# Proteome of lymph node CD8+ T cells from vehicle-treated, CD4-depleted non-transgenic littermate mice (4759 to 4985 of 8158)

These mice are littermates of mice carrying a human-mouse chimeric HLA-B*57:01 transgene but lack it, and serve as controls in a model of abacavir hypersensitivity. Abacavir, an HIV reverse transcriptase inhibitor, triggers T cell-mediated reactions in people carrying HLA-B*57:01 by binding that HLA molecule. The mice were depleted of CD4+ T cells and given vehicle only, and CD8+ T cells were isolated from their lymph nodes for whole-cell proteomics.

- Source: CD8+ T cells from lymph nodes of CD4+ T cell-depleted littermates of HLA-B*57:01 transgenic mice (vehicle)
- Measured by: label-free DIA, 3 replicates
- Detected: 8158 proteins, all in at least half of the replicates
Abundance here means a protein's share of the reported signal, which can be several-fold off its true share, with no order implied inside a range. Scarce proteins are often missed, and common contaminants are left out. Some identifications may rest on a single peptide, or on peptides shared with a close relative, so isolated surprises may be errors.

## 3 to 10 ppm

| symbol | accession | protein name |
| --- | --- | --- |
| Abr | Q5SSL4 | Active breakpoint cluster region-related protein |
| Adam9 | Q61072 | Disintegrin and metalloproteinase domain-containing protein 9 |
| Adat3 | Q6PAT0 | Probable inactive tRNA-specific adenosine deaminase-like protein 3 |
| Adck1 | Q9D0L4 | AarF domain-containing protein kinase 1 |
| Agpat5 | Q9D1E8 | 1-acyl-sn-glycerol-3-phosphate acyltransferase epsilon |
| Anapc13 | Q8R034 | Anaphase-promoting complex subunit 13 |
| Ankrd10 | Q99LW0 | Ankyrin repeat domain-containing protein 10 |
| Anks1a | P59672 | Ankyrin repeat and SAM domain-containing protein 1A |
| Anxa1 | P10107 | Annexin A1 |
| Apoa1 | Q00623 | Apolipoprotein A-I |
| Aptx | Q7TQC5 | Aprataxin |
| Arf6 | P62331 | ADP-ribosylation factor 6 |
| Arln | Q99M08 | Sarcoplasmic/endoplasmic reticulum calcium ATPase regulator ARLN |
| Atg13 | Q91YI1 | Autophagy-related protein 13 |
| Baiap2 | Q8BKX1 | BAR/IMD domain-containing adapter protein 2 |
| Bbx | Q8VBW5 | HMG box transcription factor BBX |
| Bclaf3 | A2AG58 | BCLAF1 and THRAP3 family member 3 |
| Cacul1 | Q8R0X2 | CDK2-associated and cullin domain-containing protein 1 |
| Cand2 | Q6ZQ73 | Cullin-associated NEDD8-dissociated protein 2 |
| Ccdc137 | Q8R0K4 | Coiled-coil domain-containing protein 137 |
| Ccp110 | Q7TSH4 | Centriolar coiled-coil protein of 110 kDa |
| Cd55 | Q61475 | Complement decay-accelerating factor, GPI-anchored |
| Cdc27 | A2A6Q5 | Cell division cycle protein 27 homolog |
| Cdc45 | Q9Z1X9 | Cell division control protein 45 homolog |
| Cdk5 | P49615 | Cyclin-dependent kinase 5 |
| Cep120 | Q7TSG1 | Centrosomal protein of 120 kDa |
| Cgas | Q8C6L5 | Cyclic GMP-AMP synthase |
| Chdh | Q8BJ64 | Choline dehydrogenase, mitochondrial |
| Chsy1 | Q6ZQ11 | Chondroitin sulfate synthase 1 |
| Chuk | Q60680 | Inhibitor of nuclear factor kappa-B kinase subunit alpha |
| Cib1 | Q9Z0F4 | Calcium and integrin-binding protein 1 |
| Ckap4 | Q8BMK4 | Cytoskeleton-associated protein 4 |
| Clcn3 | P51791 | H(+)/Cl(-) exchange transporter 3 |
| Clptm1 | Q8VBZ3 | Putative lipid scramblase CLPTM1 |
| Coq8b | Q566J8 | Atypical kinase COQ8B, mitochondrial |
| Cox18 | Q8VC74 | Cytochrome c oxidase assembly protein COX18, mitochondrial |
| Crebrf | Q8CDG5 | CREB3 regulatory factor |
| Crtc3 | Q91X84 | CREB-regulated transcription coactivator 3 |
| Csnk1d | Q9DC28 | Casein kinase I isoform delta |
| Csnk1g3 | Q8C4X2 | Casein kinase I isoform gamma-3 |
| Daam1 | Q8BPM0 | Disheveled-associated activator of morphogenesis 1 |
| Dapk3 | O54784 | Death-associated protein kinase 3 |
| Dennd11 | Q3UHG7 | DENN domain-containing protein 11 |
| Des | P31001 | Desmin |
| Dis3l | Q8C0S1 | DIS3-like exonuclease 1 |
| Dmxl1 | Q6PNC0 | DmX-like protein 1 |
| Dnaaf10 | Q8BGF3 | Dynein axonemal assembly factor 10 |
| Dnajb6 | O54946 | DnaJ homolog subfamily B member 6 |
| Dus1l | Q8C2P3 | tRNA-dihydrouridine(16/17) synthase [NAD(P)(+)]-like |
| Dus2 | Q9D7B1 | tRNA-dihydrouridine(20) synthase [NAD(P)+]-like |
| Dusp12 | Q9D0T2 | Dual specificity protein phosphatase 12 |
| Dvl1 | P51141 | Segment polarity protein dishevelled homolog DVL-1 |
| Eea1 | Q8BL66 | Early endosome antigen 1 |
| Egln1 | Q91YE3 | Egl nine homolog 1 |
| Eif1a | Q60872 | Eukaryotic translation initiation factor 1A |
| Eif2ak2 | Q03963 | Interferon-induced, double-stranded RNA-activated protein kinase |
| Eif4e3 | Q9DBB5 | Eukaryotic translation initiation factor 4E type 3 |
| Elmod2 | Q8BGF6 | ELMO domain-containing protein 2 |
| Elovl5 | Q8BHI7 | Very long chain fatty acid elongase 5 |
| Endod1 | Q8C522 | Endonuclease domain-containing 1 protein |
| Eny2 | Q9JIX0 | Transcription and mRNA export factor ENY2 |
| Ess2 | O70279 | Splicing factor ESS-2 homolog |
| Exoc6b | A6H5Z3 | Exocyst complex component 6B |
| Fam120c | Q8C3F2 | Constitutive coactivator of PPAR-gamma-like protein 2 |
| Fam91a1 | Q3UVG3 | Protein FAM91A1 |
| Fastkd2 | Q922E6 | FAST kinase domain-containing protein 2, mitochondrial |
| Fbxl6 | Q9QXW0 | F-box/LRR-repeat protein 6 |
| Ferry3 | Q91YN0 | FERRY endosomal RAB5 effector complex subunit 3 |
| Fuom | Q8R2K1 | Fucose mutarotase |
| Gcat | O88986 | 2-amino-3-ketobutyrate coenzyme A ligase, mitochondrial |
| Gga2 | Q6P5E6 | ADP-ribosylation factor-binding protein GGA2 |
| Glipr1 | Q9CWG1 | Glioma pathogenesis-related protein 1 |
| Gpatch4 | Q3TFK5 | G patch domain-containing protein 4 |
| Grcc10 | O35127 | Protein C10 |
| Gstz1 | Q9WVL0 | Maleylacetoacetate isomerase |
| Gtpbp8 | Q9CY28 | GTP-binding protein 8 |
| Haus1 | Q8BHX1 | HAUS augmin-like complex subunit 1 |
| Hdac5 | Q9Z2V6 | Histone deacetylase 5 |
| Hivep2 | Q3UHF7 | Transcription factor HIVEP2 |
| Hps3 | Q91VB4 | BLOC-2 complex member HPS3 |
| Hs1bp3 | Q3TC93 | HCLS1-binding protein 3 |
| Idnk | Q8R0J8 | Probable gluconokinase |
| Ifrd2 | Q9D8U0 | Interferon-related developmental regulator 2 |
| Il21r | Q9JHX3 | Interleukin-21 receptor |
| Ing3 | Q8VEK6 | Inhibitor of growth protein 3 |
| Irak2 | Q8CFA1 | Interleukin-1 receptor-associated kinase-like 2 |
| Isoc2b | Q9DCC7 | Isochorismatase domain-containing protein 2B |
| Jtb | O88824 | Protein JTB |
| Jund | P15066 | Transcription factor JunD |
| Katnb1 | Q8BG40 | Katanin p80 WD40 repeat-containing subunit B1 |
| Kctd1 | Q5M956 | BTB/POZ domain-containing protein KCTD1 |
| Khnyn | Q80U38 | Protein KHNYN |
| Klf13 | Q9JJZ6 | Krueppel-like factor 13 |
| Klf2 | Q60843 | Krueppel-like factor 2 |
| Klf3 | Q60980 | Krueppel-like factor 3 |
| Klhl6 | Q6V595 | Kelch-like protein 6 |
| Klhl9 | Q6ZPT1 | Kelch-like protein 9 |
| Kmo | Q91WN4 | Kynurenine 3-monooxygenase |
| Kmt5c | Q6Q783 | Histone-lysine N-methyltransferase KMT5C |
| Krit1 | Q6S5J6 | Krev interaction trapped protein 1 |
| Lax1 | Q8BHB3 | Lymphocyte transmembrane adapter 1 |
| Llgl1 | Q80Y17 | Lethal(2) giant larvae protein homolog 1 |
| Lman2l | P59481 | VIP36-like protein |
| Lonp2 | Q9DBN5 | Lon protease homolog 2, peroxisomal |
| Lrif1 | Q8CDD9 | Ligand-dependent nuclear receptor-interacting factor 1 |
| Lsm11 | Q8BUV6 | U7 snRNA-associated Sm-like protein LSm11 |
| Lsm6 | P62313 | U6 snRNA-associated Sm-like protein LSm6 |
| Maip1 | Q8BHE8 | m-AAA protease-interacting protein 1, mitochondrial |
| Man1b1 | A2AJ15 | Endoplasmic reticulum mannosyl-oligosaccharide 1,2-alpha-mannosidase |
| Map7d1 | A2AJI0 | MAP7 domain-containing protein 1 |
| Meak7 | Q8K0P3 | MTOR-associated protein MEAK7 |
| Med13 | Q5SWW4 | Mediator of RNA polymerase II transcription subunit 13 |
| Med22 | Q62276 | Mediator of RNA polymerase II transcription subunit 22 |
| Mgat1 | P27808 | Alpha-1,3-mannosyl-glycoprotein 2-beta-N-acetylglucosaminyltransferase |
| Mrpl33 | Q9CQP0 | Large ribosomal subunit protein bL33m |
| Mrps12 | O35680 | Small ribosomal subunit protein uS12m |
| Mrps17 | Q9CQE3 | Small ribosomal subunit protein uS17m |
| N4bp2l2 | Q8JZS6 | NEDD4-binding protein 2-like 2 |
| Nars2 | Q8BGV0 | Asparaginyl-tRNA synthetase |
| Nepro | Q8R2U2 | Nucleolus and neural progenitor protein |
| Nfkbia | Q9Z1E3 | NF-kappa-B inhibitor alpha |
| Nhlrc3 | Q8CCH2 | NHL repeat-containing protein 3 |
| Nkiras2 | Q9CR56 | NF-kappa-B inhibitor-interacting Ras-like protein 2 |
| Nktr | P30415 | NK-tumor recognition protein |
| Nmnat3 | Q99JR6 | Nicotinamide/nicotinic acid mononucleotide adenylyltransferase 3 |
| Nmral1 | Q8K2T1 | NmrA-like family domain-containing protein 1 |
| Nop53 | Q8BK35 | Ribosome biogenesis protein NOP53 |
| Nsrp1 | Q5NCR9 | Nuclear speckle splicing regulatory protein 1 |
| Nudt18 | Q3U2V3 | 8-oxo-dGDP phosphatase NUDT18 |
| Orc2 | Q60862 | Origin recognition complex subunit 2 |
| Os9 | Q8K2C7 | Protein OS-9 |
| Oxr1 | Q4KMM3 | Oxidation resistance protein 1 |
| P01735 | P01735 | T-cell receptor beta chain V region 86T1 |
| Pag1 | Q3U1F9 | Phosphoprotein associated with glycosphingolipid-enriched microdomains 1 |
| Pced1b | Q8BGX1 | PC-esterase domain-containing protein 1B |
| Pcyt1a | P49586 | Choline-phosphate cytidylyltransferase A |
| Pdlim7 | Q3TJD7 | PDZ and LIM domain protein 7 |
| Pglyrp2 | Q8VCS0 | N-acetylmuramoyl-L-alanine amidase |
| Phaf1 | Q922R1 | Phagosome assembly factor 1 |
| Pi4kb | Q8BKC8 | Phosphatidylinositol 4-kinase beta |
| Pisd | Q8BSF4 | Phosphatidylserine decarboxylase proenzyme, mitochondrial |
| Plekhg2 | Q6KAU7 | Pleckstrin homology domain-containing family G member 2 |
| Polg | P54099 | DNA polymerase subunit gamma-1 |
| Polr3k | Q9CQZ7 | DNA-directed RNA polymerase III subunit RPC10 |
| Prf1 | P10820 | Perforin-1 |
| Prkaca | P05132 | cAMP-dependent protein kinase catalytic subunit alpha |
| Prkar2b | P31324 | cAMP-dependent protein kinase type II-beta regulatory subunit |
| Prr14 | Q7TPN9 | Proline-rich protein 14 |
| Psme4 | Q5SSW2 | Proteasome activator complex subunit 4 |
| Ptpmt1 | Q66GT5 | Phosphatidylglycerophosphatase and protein-tyrosine phosphatase 1 |
| Q8BGC1 | Q8BGC1 | UPF0489 protein C5orf22 homolog |
| Q922M7 | Q922M7 | Ashwin |
| Rab9a | Q9R0M6 | Ras-related protein Rab-9A |
| Ralgapb | Q8BQZ4 | Ral GTPase-activating protein subunit beta |
| Rb1cc1 | Q9ESK9 | RB1-inducible coiled-coil protein 1 |
| Rdh13 | Q8CEE7 | Retinol dehydrogenase 13 |
| Rmc1 | Q8VC42 | Regulator of MON1-CCZ1 complex |
| Rnf167 | Q91XF4 | E3 ubiquitin-protein ligase RNF167 |
| Rorc | P51450 | Nuclear receptor ROR-gamma |
| Rpa3 | Q9CQ71 | Replication protein A 14 kDa subunit |
| Rpap2 | Q8VC34 | Putative RNA polymerase II subunit B1 CTD phosphatase Rpap2 |
| Rpl35 | Q6ZWV7 | Large ribosomal subunit protein uL29 |
| Rpp21 | Q8R040 | Ribonuclease P protein subunit p21 |
| Rtn4ip1 | Q924D0 | NAD(P)H oxidoreductase RTN4IP1, mitochondrial |
| Scaf1 | Q5U4C3 | Splicing factor, arginine/serine-rich 19 |
| Scrn3 | Q3TMH2 | Secernin-3 |
| Sh3bgrl3 | Q91VW3 | SH3 domain-binding glutamic acid-rich-like protein 3 |
| Sipa1l1 | Q8C0T5 | Signal-induced proliferation-associated 1-like protein 1 |
| Sirt1 | Q923E4 | NAD-dependent protein deacetylase sirtuin-1 |
| Sla2 | Q8R4L0 | Src-like-adapter 2 |
| Slc25a16 | Q8C0K5 | Solute carrier family 25 member 16 |
| Slc29a3 | Q99P65 | Equilibrative nucleoside transporter 3 |
| Slc2a3 | P32037 | Solute carrier family 2, facilitated glucose transporter member 3 |
| Slc35a3 | Q8R1T4 | UDP-N-acetylglucosamine transporter |
| Slc38a10 | Q5I012 | Solute carrier family 38 member 10 |
| Slc5a3 | Q9JKZ2 | Sodium/myo-inositol cotransporter |
| Slfn8 | B1ARD8 | Schlafen family member 8 |
| Smug1 | Q6P5C5 | Single-strand selective monofunctional uracil DNA glycosylase |
| Snupn | Q80W37 | Snurportin-1 |
| Snx15 | Q91WE1 | Sorting nexin-15 |
| Soat1 | Q61263 | Sterol O-acyltransferase 1 |
| Stim2 | P83093 | Stromal interaction molecule 2 |
| Stk11ip | Q3TAA7 | Serine/threonine-protein kinase 11-interacting protein |
| Strn3 | Q9ERG2 | Striatin-3 |
| Szt2 | A2A9C3 | KICSTOR complex protein SZT2 |
| Tab1 | Q8CF89 | TGF-beta-activated kinase 1 and MAP3K7-binding protein 1 |
| Taf11 | Q99JX1 | Transcription initiation factor TFIID subunit 11 |
| Taf1b | P97358 | TATA box-binding protein-associated factor RNA polymerase I subunit B |
| Taok2 | Q6ZQ29 | Serine/threonine-protein kinase TAO2 |
| Tbc1d23 | Q8K0F1 | TBC1 domain family member 23 |
| Tgfbr2 | Q62312 | TGF-beta receptor type-2 |
| Thnsl1 | Q8BH55 | Threonine synthase-like 1 |
| Tlk2 | O55047 | Serine/threonine-protein kinase tousled-like 2 |
| Tmem209 | Q8BRG8 | Transmembrane protein 209 |
| Tmem260 | Q8BMD6 | Protein O-mannosyl-transferase TMEM260 |
| Tomm40l | Q9CZR3 | Mitochondrial import receptor subunit TOM40B |
| Traf1 | P39428 | TNF receptor-associated factor 1 |
| Trim30a | P15533 | Tripartite motif-containing protein 30A |
| Trmt10a | Q8C1Z8 | tRNA methyltransferase 10 homolog A |
| Txk | P42682 | Tyrosine-protein kinase TXK |
| Uap1 | Q91YN5 | UDP-N-acetylhexosamine pyrophosphorylase |
| Ube2d3 | P61079 | Ubiquitin-conjugating enzyme E2 D3 |
| Ube2o | Q6ZPJ3 | (E3-independent) E2 ubiquitin-conjugating enzyme UBE2O |
| Ube3c | Q80U95 | Ubiquitin-protein ligase E3C |
| Ubqln4 | Q99NB8 | Ubiquilin-4 |
| Ubr1 | O70481 | E3 ubiquitin-protein ligase UBR1 |
| Ulk3 | Q3U3Q1 | Serine/threonine-protein kinase ULK3 |
| Uri1 | Q3TLD5 | Unconventional prefoldin RPB5 interactor |
| Usp11 | Q99K46 | Ubiquitin carboxyl-terminal hydrolase 11 |
| Usp16 | Q99LG0 | Ubiquitin carboxyl-terminal hydrolase 16 |
| Usp34 | Q6ZQ93 | Ubiquitin carboxyl-terminal hydrolase 34 |
| Usp38 | Q8BW70 | Ubiquitin carboxyl-terminal hydrolase 38 |
| Vps45 | P97390 | Vacuolar protein sorting-associated protein 45 |
| Vps51 | Q3UVL4 | Vacuolar protein sorting-associated protein 51 homolog |
| Vps53 | Q8CCB4 | Vacuolar protein sorting-associated protein 53 homolog |
| Wdr45 | Q91VM3 | WD repeat domain phosphoinositide-interacting protein 4 |
| Wdr90 | Q6ZPG2 | WD repeat-containing protein 90 |
| Xylt2 | Q9EPL0 | Xylosyltransferase 2 |
| Yaf2 | Q99LW6 | YY1-associated factor 2 |
| Zdhhc3 | Q8R173 | Palmitoyltransferase ZDHHC3 |
| Zdhhc4 | Q9D6H5 | Palmitoyltransferase ZDHHC4 |
| Zer1 | Q80ZJ6 | Protein zer-1 homolog |
| Zfand2b | Q91X58 | AN1-type zinc finger protein 2B |
| Zfyve19 | Q9DAZ9 | Abscission/NoCut checkpoint regulator |
| Zmiz1 | Q6P1E1 | Zinc finger MIZ domain-containing protein 1 |
| Znf511 | Q6P0X2 | Zinc finger protein 511 |
| Znf592 | Q8BHZ4 | Zinc finger protein 592 |